## RDH13 – retinol dehydrogenase 13 (all-trans/9-cis) in Equus caballus

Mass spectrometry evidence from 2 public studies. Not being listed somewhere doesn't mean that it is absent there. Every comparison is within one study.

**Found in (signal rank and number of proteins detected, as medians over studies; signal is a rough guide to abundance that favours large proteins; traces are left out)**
left atrium: #1100 of 4500 (1 study)
right ventricle: #1100 of 4600 (1 study)
left ventricle: #1400 of 3600 (2 studies, 1000 to 1700)
right atrium: #1700 of 3900 (2 studies, 1400 to 1900)